## Arabidopsis thaliana At3g58600 (Adaptin ear-binding coat-associated protein 1 NECAP-1)

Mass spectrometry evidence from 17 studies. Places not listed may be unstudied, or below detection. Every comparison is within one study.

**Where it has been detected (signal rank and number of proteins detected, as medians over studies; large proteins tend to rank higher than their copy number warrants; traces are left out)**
seed; no. 2700 of 7800 (1 study)
leaf epidermis; no. 2000 of 3700 (1 study)
root; no. 2800 of 7100 (2 studies, 1300 to 4300)
leaf epidermis (Arabidopsis thaliana with Fusarium graminearum); no. 2000 of 3600 (1 study)
seedling; no. 2700 of 6100 (5 studies, 2300 to 3300)
cultured cells; no. 2600 of 5100 (2 studies, 2200 to 3000)
whole plant; no. 3500 of 7700 (2 studies, 3100 to 4000)
cell suspension culture; no. 3100 of 4800 (1 study)

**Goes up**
pNHP2 line vs wild type, in leaves of 28-day-old Arabidopsis thaliana plants: quantified only in pNHP2 (n=3)
Cvi-0 vs Col-0, imbibed seeds, monosomal fraction, in seeds of Arabidopsis thaliana accession Cvi-0 vs seeds of Arabidopsis thaliana accession Col-0: 2.4x (n=3)
Cvi-0 vs Col-0, imbibed seeds, polysomal fraction, in seeds of Arabidopsis thaliana accession Cvi-0 vs seeds of Arabidopsis thaliana accession Col-0: 6.4x (n=3)
150 mM NaCl for 2 days vs untreated, in Col-0, in seedlings of Arabidopsis thaliana Col-0: 1.9x (n=3)
carbon starvation vs control with carbon, in atg7 knockout, in Arabidopsis thaliana plants: 1.6x (n=4)
nitrogen starvation vs control with nitrogen, in atg7 knockout, in Arabidopsis thaliana plants: 2x (n=4)
carbon starvation vs control with carbon, in atg8 nine-gene mutant, in Arabidopsis thaliana plants: 1.7x (n=4)

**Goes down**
imbibed (48 h) vs freshly harvested seeds, polysomal fraction, in seeds of Arabidopsis thaliana accession Col-0: 7x (n=3)